# Protein STB6 (STB6) in Saccharomyces cerevisiae

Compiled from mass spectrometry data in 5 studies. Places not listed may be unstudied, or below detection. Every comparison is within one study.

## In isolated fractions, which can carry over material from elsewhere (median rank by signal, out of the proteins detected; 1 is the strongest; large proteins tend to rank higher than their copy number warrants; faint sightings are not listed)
• cultured cells, ER membranes, Rtn1 immunoisolation: #520 of 2300 (1 study)
• cultured cells, ER membranes, Elo3 immunoisolation: #550 of 2100 (1 study)

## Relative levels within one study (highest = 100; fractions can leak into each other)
• fractions of cultured cells: ER membranes, Rtn1 immunoisolation 100, carbonate-washed membranes 27, crude membranes 13, whole 6

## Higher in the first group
• clarified lysate of Saccharomyces cerevisiae BY4742 cells from log-phase culture; desiccated and rehydrated soluble fraction vs total lysate: 4.2x (n=3)

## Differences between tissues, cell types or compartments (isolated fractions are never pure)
• Saccharomyces cerevisiae cells expressing Elo3 bait grown in SCD complete medium; Elo3-isolated ER membranes vs whole cell lysate: 13x higher (n=3)
• Saccharomyces cerevisiae cells expressing Rtn1 bait grown in SCD complete medium; Rtn1-isolated ER membranes vs whole cell lysate: 13x higher (n=3)

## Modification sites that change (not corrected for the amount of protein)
• S469 phosphorylation (P36085): Saccharomyces cerevisiae wild-type cells grown in synthetic dextrose complete medium; nitrogen starvation vs exponential growth, wild type: 1.6x higher (n=6)
• S514 phosphorylation (P36085): Saccharomyces cerevisiae cells grown in SD medium; 8 days of starvation vs exponential growth, both untreated: 2.5x higher (n=3)
• S514 phosphorylation (P36085): Saccharomyces cerevisiae cells grown in SD medium; heat shock vs exponential growth, both untreated: 2.4x higher (n=3)
• S514 phosphorylation (P36085): Saccharomyces cerevisiae BY4741 cells; starvation vs exponential growth: 1.5x lower (n=2)